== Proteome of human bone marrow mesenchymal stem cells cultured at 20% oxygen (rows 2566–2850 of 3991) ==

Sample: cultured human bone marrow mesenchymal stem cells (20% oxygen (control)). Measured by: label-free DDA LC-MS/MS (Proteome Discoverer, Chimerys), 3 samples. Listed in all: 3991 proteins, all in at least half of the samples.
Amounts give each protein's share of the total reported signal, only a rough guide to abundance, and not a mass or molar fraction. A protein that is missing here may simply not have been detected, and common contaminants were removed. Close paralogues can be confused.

Rank	Gene	Name	Share (ppm)	Detected in
2566	EXOSC4	Exosome complex component RRP41	13	3/3
2567	XRCC4	DNA repair protein XRCC4	13	3/3
2568	CAMK1	Calcium/calmodulin-dependent protein kinase type 1	13	3/3
2569	NUP43	Nucleoporin Nup43	13	3/3
2570	HMGCS1	Hydroxymethylglutaryl-CoA synthase, cytoplasmic	13	3/3
2571	DCTD	Deoxycytidylate deaminase	13	3/3
2572	OSGEP	tRNA N6-adenosine threonylcarbamoyltransferase	13	3/3
2573	EDC3	Enhancer of mRNA-decapping protein 3	13	3/3
2574	GPAA1	GPI-anchor transamidase component GPAA1	13	3/3
2575	BCAM	Basal cell adhesion molecule	13	3/3
2576	STIM1	Stromal interaction molecule 1	13	3/3
2577	ABHD10	Palmitoyl-protein thioesterase ABHD10, mitochondrial	13	3/3
2578	AXL	Tyrosine-protein kinase receptor UFO	13	3/3
2579	STK24	Serine/threonine-protein kinase 24	13	3/3
2580	SF3B4	Splicing factor 3B subunit 4	13	3/3
2581	PSIP1	PC4 and SFRS1-interacting protein	13	3/3
2582	ALPL	Alkaline phosphatase, tissue-nonspecific isozyme	13	3/3
2583	ACSS2	Acetyl-coenzyme A synthetase, cytoplasmic	13	3/3
2584	TNPO2	Transportin-2	13	3/3
2585	AGPAT1	1-acyl-sn-glycerol-3-phosphate acyltransferase alpha	13	3/3
2586	KIF2A	Kinesin-like protein KIF2A	13	3/3
2587	TBC1D2	TBC1 domain family member 2A	13	3/3
2588	UFD1	Ubiquitin recognition factor in ER-associated degradation protein 1	13	3/3
2589	JAK1	Tyrosine-protein kinase JAK1	13	3/3
2590	ICMT	Protein-S-isoprenylcysteine O-methyltransferase	12	3/3
2591	STRN	Striatin	12	3/3
2592	EMC3	ER membrane protein complex subunit 3	12	3/3
2593	HNRNPH2	Heterogeneous nuclear ribonucleoprotein H2	12	3/3
2594	ELP3	Elongator complex protein 3	12	3/3
2595	CMAS	N-acylneuraminate cytidylyltransferase	12	3/3
2596	PTX3	Pentraxin-related protein PTX3	12	3/3
2597	HRAS	GTPase HRas	12	3/3
2598	DOP1B	Protein DOP1B	12	3/3
2599	NAT14	Probable N-acetyltransferase 14	12	3/3
2600	PDCL3	Phosducin-like protein 3	12	3/3
2601	RABEPK	Rab9 effector protein with kelch motifs	12	3/3
2602	COL11A1	Collagen alpha-1(XI) chain	12	3/3
2603	UBE2L6	Ubiquitin/ISG15-conjugating enzyme E2 L6	12	3/3
2604	EML3	Echinoderm microtubule-associated protein-like 3	12	3/3
2605	EXOSC9	Exosome complex component RRP45	12	3/3
2606	STK39	STE20/SPS1-related proline-alanine-rich protein kinase	12	3/3
2607	LACC1	Purine nucleoside phosphorylase LACC1	12	3/3
2608	PHKA2	Phosphorylase b kinase regulatory subunit alpha, liver isoform	12	3/3
2609	PLCG1	1-phosphatidylinositol 4,5-bisphosphate phosphodiesterase gamma-1	12	3/3
2610	CORO1A	Coronin-1A	12	3/3
2611	WDR3	WD repeat-containing protein 3	12	3/3
2612	TBL3	Transducin beta-like protein 3	12	3/3
2613	CDC23	Cell division cycle protein 23 homolog	12	3/3
2614	CSNK1A1	Casein kinase I isoform alpha	12	3/3
2615	CHID1	Chitinase domain-containing protein 1	12	3/3
2616	GSDME	Gasdermin-E	12	3/3
2617	MRPS7	Small ribosomal subunit protein uS7m	12	3/3
2618	SRP19	Signal recognition particle 19 kDa protein	12	3/3
2619	OXSR1	Serine/threonine-protein kinase OSR1	12	3/3
2620	TACO1	Translational activator of cytochrome c oxidase 1	12	3/3
2621	TOR1AIP2	Torsin-1A-interacting protein 2	12	3/3
2622	IPO11	Importin-11	12	3/3
2623	TRMT112	Multifunctional methyltransferase subunit TRM112-like protein	12	3/3
2624	RFLNA	Refilin-A	12	3/3
2625	HLA-C	HLA class I histocompatibility antigen, C alpha chain	12	3/3
2626	PDCD5	Programmed cell death protein 5	12	3/3
2627	TCP11L1	T-complex protein 11-like protein 1	12	3/3
2628	QNG1	Queuosine 5'-phosphate N-glycosylase/hydrolase	12	3/3
2629	COL4A1	Collagen alpha-1(IV) chain	12	3/3
2630	SCRN2	Secernin-2	12	3/3
2631	PPAT	Amidophosphoribosyltransferase	12	3/3
2632	NUP58	Nucleoporin p58/p45	12	3/3
2633	CDK2	Cyclin-dependent kinase 2	12	3/3
2634	ACP2	Lysosomal acid phosphatase	12	3/3
2635	TNFAIP3	Tumor necrosis factor alpha-induced protein 3	12	3/3
2636	TRAPPC6B	Trafficking protein particle complex subunit 6B	12	3/3
2637	PPIL4	Peptidyl-prolyl cis-trans isomerase-like 4	12	3/3
2638	COG2	Conserved oligomeric Golgi complex subunit 2	12	3/3
2639	KPNA3	Importin subunit alpha-4	12	3/3
2640	RNF181	E3 ubiquitin-protein ligase RNF181	12	3/3
2641	ASS1	Argininosuccinate synthase	12	3/3
2642	GAS6	Growth arrest-specific protein 6	12	3/3
2643	FKBP14	Peptidyl-prolyl cis-trans isomerase FKBP14	12	3/3
2644	RAB8B	Ras-related protein Rab-8B	12	3/3
2645	NFIC	Nuclear factor 1 C-type	12	3/3
2646	SRPK1	SRSF protein kinase 1	12	3/3
2647	PEX14	Peroxisomal membrane protein PEX14	12	3/3
2648	CCN1	CCN family member 1	12	3/3
2649	MTA1	Metastasis-associated protein MTA1	12	3/3
2650	TMCO1	Calcium load-activated calcium channel	12	3/3
2651	PIGO	GPI ethanolamine phosphate transferase 3, catalytic subunit	12	3/3
2652	RBM8A	RNA-binding protein 8A	11	3/3
2653	RRP9	U3 small nucleolar RNA-interacting protein 2	11	3/3
2654	MAN2B2	Epididymis-specific alpha-mannosidase	11	3/3
2655	GOLGA1	Golgin subfamily A member 1	11	3/3
2656	NUDT16	U8 snoRNA-decapping enzyme	11	3/3
2657	ALG2	Alpha-1,3/1,6-mannosyltransferase ALG2	11	3/3
2658	SLC30A9	Proton-coupled zinc antiporter SLC30A9, mitochondrial	11	3/3
2659	EPM2AIP1	EPM2A-interacting protein 1	11	3/3
2660	MPI	Mannose-6-phosphate isomerase	11	3/3
2661	NOC4L	Nucleolar complex protein 4 homolog	11	3/3
2662	TMX4	Thioredoxin-related transmembrane protein 4	11	3/3
2663	PPM1B	Protein phosphatase 1B	11	3/3
2664	TTC5	Tetratricopeptide repeat protein 5	11	3/3
2665	TERF2IP	Telomeric repeat-binding factor 2-interacting protein 1	11	3/3
2666	MFN2	Mitofusin-2	11	3/3
2667	HOMER3	Homer protein homolog 3	11	3/3
2668	MRPS30	Large ribosomal subunit protein mL65	11	3/3
2669	TAP1	Antigen peptide transporter 1	11	3/3
2670	TRIM3	Tripartite motif-containing protein 3	11	3/3
2671	MRPS26	Small ribosomal subunit protein mS26	11	3/3
2672	ATP13A3	Polyamine-transporting ATPase 13A3	11	3/3
2673	SRSF11	Serine/arginine-rich splicing factor 11	11	3/3
2674	CSTF1	Cleavage stimulation factor subunit 1	11	3/3
2675	ACADSB	Short/branched chain specific acyl-CoA dehydrogenase, mitochondrial	11	3/3
2676	INTS13	Integrator complex subunit 13	11	3/3
2677	RNF214	RING finger protein 214	11	3/3
2678	GRWD1	Glutamate-rich WD repeat-containing protein 1	11	3/3
2679	AARS2	Alanine--tRNA ligase, mitochondrial	11	3/3
2680	DDX24	ATP-dependent RNA helicase DDX24	11	3/3
2681	CNRIP1	CB1 cannabinoid receptor-interacting protein 1	11	3/3
2682	SYDE1	Rho GTPase-activating protein SYDE1	11	3/3
2683	TMEM200A	Transmembrane protein 200A	11	3/3
2684	WARS2	Tryptophan--tRNA ligase, mitochondrial	11	3/3
2685	IL6ST	Interleukin-6 receptor subunit beta	11	3/3
2686	RANBP3	Ran-binding protein 3	11	3/3
2687	SLC12A4	Solute carrier family 12 member 4	11	3/3
2688	RETREG3	Reticulophagy regulator 3	11	3/3
2689	RBM26	RNA-binding protein 26	11	3/3
2690	EMILIN1	EMILIN-1	11	3/3
2691	TJP2	Tight junction protein 2	11	3/3
2692	NDUFC2	NADH dehydrogenase [ubiquinone] 1 subunit C2	11	3/3
2693	KIF7	Kinesin-like protein KIF7	11	3/3
2694	MRPL44	Large ribosomal subunit protein mL44	11	3/3
2695	ANTXR1	Anthrax toxin receptor 1	11	3/3
2696	DCTN4	Dynactin subunit 4	11	3/3
2697	CBX5	Chromobox protein homolog 5	11	3/3
2698	NDUFAF4	NADH dehydrogenase [ubiquinone] 1 alpha subcomplex assembly factor 4	11	3/3
2699	CRABP2	Cellular retinoic acid-binding protein 2	11	3/3
2700	DCAKD	Dephospho-CoA kinase domain-containing protein	11	3/3
2701	TOM1L2	TOM1-like protein 2	11	3/3
2702	SUPT5H	Transcription elongation factor SPT5	11	3/3
2703	CHST14	Carbohydrate sulfotransferase 14	11	3/3
2704	DCXR	L-xylulose reductase	11	3/3
2705	OS9	Protein OS-9	11	3/3
2706	TKFC	Triokinase/FMN cyclase	11	3/3
2707	FBXL18	F-box/LRR-repeat protein 18	11	3/3
2708	HSPBP1	Hsp70-binding protein 1	11	3/3
2709	LGALS8	Galectin-8	11	3/3
2710	ABI3BP	Target of Nesh-SH3	11	3/3
2711	SLC39A14	Metal cation symporter ZIP14	11	3/3
2712	MSTO1	Protein misato homolog 1	11	3/3
2713	VTI1B	Vesicle transport through interaction with t-SNAREs homolog 1B	11	3/3
2714	ADAMTS1	A disintegrin and metalloproteinase with thrombospondin motifs 1	11	3/3
2715	RPS27	Small ribosomal subunit protein eS27	11	3/3
2716	MCAM	Cell surface glycoprotein MUC18	11	3/3
2717	CHPF2	Chondroitin sulfate glucuronyltransferase	11	3/3
2718	RFC4	Replication factor C subunit 4	11	3/3
2719	RIN1	Ras and Rab interactor 1	11	3/3
2720	PELO	Protein pelota homolog	11	3/3
2721	RAB3B	Ras-related protein Rab-3B	11	3/3
2722	GYG1	Glycogenin-1	11	3/3
2723	NUDT1	Oxidized purine nucleoside triphosphate hydrolase	11	3/3
2724	SLC7A1	High affinity cationic amino acid transporter 1	11	3/3
2725	TAX1BP3	Tax1-binding protein 3	11	3/3
2726	BCLAF1	Bcl-2-associated transcription factor 1	11	3/3
2727	ARFGAP3	ADP-ribosylation factor GTPase-activating protein 3	11	3/3
2728	LIN7C	Protein lin-7 homolog C	11	3/3
2729	CRNKL1	Crooked neck-like protein 1	10	3/3
2730	DYNLL2	Dynein light chain 2, cytoplasmic	10	3/3
2731	GAPVD1	GTPase-activating protein and VPS9 domain-containing protein 1	10	3/3
2732	TOP2A	DNA topoisomerase 2-alpha	10	2/3
2733	DPP7	Dipeptidyl peptidase 2	10	3/3
2734	COMMD8	COMM domain-containing protein 8	10	3/3
2735	PPP6R2	Serine/threonine-protein phosphatase 6 regulatory subunit 2	10	3/3
2736	AFG2A	ATPase family gene 2 protein homolog A	10	3/3
2737	PITHD1	PITH domain-containing protein 1	10	3/3
2738	LSM2	U6 snRNA-associated Sm-like protein LSm2	10	3/3
2739	TXNDC9	Thioredoxin domain-containing protein 9	10	3/3
2740	UBE2H	Ubiquitin-conjugating enzyme E2 H	10	3/3
2741	COG6	Conserved oligomeric Golgi complex subunit 6	10	3/3
2742	MSH2	DNA mismatch repair protein Msh2	10	3/3
2743	LSG1	Large subunit GTPase 1 homolog	10	3/3
2744	STX8	Syntaxin-8	10	3/3
2745	OXA1L	Mitochondrial inner membrane protein OXA1L	10	3/3
2746	WDR75	WD repeat-containing protein 75	10	3/3
2747	SHOC2	Leucine-rich repeat protein SHOC-2	10	3/3
2748	QSOX2	Sulfhydryl oxidase 2	10	3/3
2749	CHM	Rab proteins geranylgeranyltransferase component A 1	10	3/3
2750	NCDN	Neurochondrin	10	3/3
2751	PYCR3	Pyrroline-5-carboxylate reductase 3	10	3/3
2752	SULF1	Extracellular sulfatase Sulf-1	10	3/3
2753	DCLK1	Serine/threonine-protein kinase DCLK1	10	3/3
2754	SACS	Sacsin	10	3/3
2755	CAV2	Caveolin-2	10	3/3
2756	OSBPL5	Oxysterol-binding protein-related protein 5	10	3/3
2757	PPM1A	Protein phosphatase 1A	10	3/3
2758	GSTT2B	Glutathione S-transferase theta-2B	10	3/3
2759	CTF1	Cardiotrophin-1	10	3/3
2760	SPIN1	Spindlin-1	10	3/3
2761	TMEM11	Transmembrane protein 11, mitochondrial	10	3/3
2762	DYNC1LI2	Cytoplasmic dynein 1 light intermediate chain 2	10	3/3
2763	RPA3	Replication protein A 14 kDa subunit	10	3/3
2764	PPT1	Palmitoyl-protein thioesterase 1	10	3/3
2765	CHP1	Calcineurin B homologous protein 1	10	3/3
2766	FSTL1	Follistatin-related protein 1	10	3/3
2767	SCARA3	Scavenger receptor class A member 3	10	3/3
2768	CSPG4	Chondroitin sulfate proteoglycan 4	10	3/3
2769	KLHL42	Kelch-like protein 42	9.9	3/3
2770	TOMM20	Mitochondrial import receptor subunit TOM20 homolog	9.9	3/3
2771	CRYZL1	Quinone oxidoreductase-like protein 1	9.9	3/3
2772	MRPS35	Small ribosomal subunit protein mS35	9.9	3/3
2773	PAAF1	Proteasomal ATPase-associated factor 1	9.9	3/3
2774	SP140L	Nuclear body protein SP140-like protein	9.9	3/3
2775	CETN2	Centrin-2	9.9	3/3
2776	MAD2L1	Mitotic spindle assembly checkpoint protein MAD2A	9.9	3/3
2777	FMNL2	Formin-like protein 2	9.8	3/3
2778	PPP1R18	Phostensin	9.8	3/3
2779	NOP14	Nucleolar protein 14	9.8	3/3
2780	STK38	Serine/threonine-protein kinase 38	9.8	3/3
2781	MTMR9	Myotubularin-related protein 9	9.8	3/3
2782	FTO	Alpha-ketoglutarate-dependent dioxygenase FTO	9.8	3/3
2783	VPS33B	Vacuolar protein sorting-associated protein 33B	9.8	3/3
2784	NIPBL	Nipped-B-like protein	9.8	3/3
2785	IFT172	Intraflagellar transport protein 172 homolog	9.7	3/3
2786	FAM120C	Constitutive coactivator of PPAR-gamma-like protein 2	9.7	3/3
2787	YTHDF2	YTH domain-containing family protein 2	9.7	3/3
2788	PDCD4	Programmed cell death protein 4	9.7	3/3
2789	RPRD1B	Regulation of nuclear pre-mRNA domain-containing protein 1B	9.7	3/3
2790	METAP2	Methionine aminopeptidase 2	9.7	3/3
2791	EXOC8	Exocyst complex component 8	9.6	3/3
2792	EBF3	Transcription factor COE3	9.6	3/3
2793	SASH1	SAM and SH3 domain-containing protein 1	9.6	3/3
2794	MFF	Mitochondrial fission factor	9.6	2/3
2795	MRPL46	Large ribosomal subunit protein mL46	9.6	3/3
2796	CSTF3	Cleavage stimulation factor subunit 3	9.5	3/3
2797	GNPNAT1	Glucosamine 6-phosphate N-acetyltransferase	9.5	3/3
2798	NDUFB3	NADH dehydrogenase [ubiquinone] 1 beta subcomplex subunit 3	9.5	3/3
2799	HECTD3	E3 ubiquitin-protein ligase HECTD3	9.5	3/3
2800	UBAP2L	Ubiquitin-associated protein 2-like	9.5	3/3
2801	MRPL49	Large ribosomal subunit protein mL49	9.5	3/3
2802	CYTH2	Cytohesin-2	9.4	3/3
2803	MAN1A2	Mannosyl-oligosaccharide 1,2-alpha-mannosidase IB	9.4	3/3
2804	FHL3	Four and a half LIM domains protein 3	9.4	3/3
2805	PCYOX1L	Prenylcysteine oxidase 1-like	9.4	3/3
2806	AQR	RNA helicase aquarius	9.4	3/3
2807	VRK2	Serine/threonine-protein kinase VRK2	9.3	3/3
2808	ADAM10	Disintegrin and metalloproteinase domain-containing protein 10	9.3	3/3
2809	RAB27B	Ras-related protein Rab-27B	9.3	3/3
2810	NDC80	Kinetochore protein NDC80 homolog	9.3	3/3
2811	SLC27A1	Long-chain fatty acid transport protein 1	9.3	3/3
2812	MRI1	Methylthioribose-1-phosphate isomerase	9.3	3/3
2813	MRPL3	Large ribosomal subunit protein uL3m	9.3	3/3
2814	EIF2B2	Translation initiation factor eIF2B subunit beta	9.3	3/3
2815	SDCBP	Syntenin-1	9.2	3/3
2816	POTEF	POTE ankyrin domain family member F	9.2	3/3
2817	ATXN2L	Ataxin-2-like protein	9.2	3/3
2818	CLPP	ATP-dependent Clp protease proteolytic subunit, mitochondrial	9.2	3/3
2819	ARFGAP1	ADP-ribosylation factor GTPase-activating protein 1	9.2	3/3
2820	CIAO1	Probable cytosolic iron-sulfur protein assembly protein CIAO1	9.2	3/3
2821	ZNF326	DBIRD complex subunit ZNF326	9.2	3/3
2822	RNASEH2A	Ribonuclease H2 subunit A	9.2	3/3
2823	MLST8	Target of rapamycin complex subunit LST8	9.2	3/3
2824	CST3	Cystatin-C	9.2	3/3
2825	ZC3HAV1	Zinc finger CCCH-type antiviral protein 1	9.2	3/3
2826	CPD	Carboxypeptidase D	9.1	3/3
2827	MYD88	Myeloid differentiation primary response protein MyD88	9.1	3/3
2828	POLR2G	DNA-directed RNA polymerase II subunit RPB7	9.1	3/3
2829	PANK4	4'-phosphopantetheine phosphatase	9.1	3/3
2830	YES1	Tyrosine-protein kinase Yes	9.1	3/3
2831	ABI2	Abl interactor 2	9.1	3/3
2832	HYPK	Huntingtin-interacting protein K	9.1	3/3
2833	EHHADH	Peroxisomal bifunctional enzyme	9	3/3
2834	ADPRS	ADP-ribosylhydrolase ARH3	9	3/3
2835	GALNT10	Polypeptide N-acetylgalactosaminyltransferase 10	9	3/3
2836	PNO1	RNA-binding protein PNO1	9	3/3
2837	RRM2	Ribonucleoside-diphosphate reductase subunit M2	9	3/3
2838	DOHH	Deoxyhypusine hydroxylase	9	3/3
2839	SLC25A10	Mitochondrial dicarboxylate carrier	9	3/3
2840	HDAC7	Histone deacetylase 7	9	2/3
2841	SNX15	Sorting nexin-15	8.9	3/3
2842	SLC16A1	Monocarboxylate transporter 1	8.9	3/3
2843	MRPL40	Large ribosomal subunit protein mL40	8.9	3/3
2844	FUT11	GDP-fucose protein O-fucosyltransferase 4	8.9	3/3
2845	TAF15	TATA-binding protein-associated factor 2N	8.9	3/3
2846	LRSAM1	E3 ubiquitin-protein ligase LRSAM1	8.9	3/3
2847	VANGL1	Vang-like protein 1	8.8	3/3
2848	CDC42EP3	Cdc42 effector protein 3	8.8	3/3
2849	VAV2	Guanine nucleotide exchange factor VAV2	8.8	3/3
2850	SURF6	Surfeit locus protein 6	8.8	3/3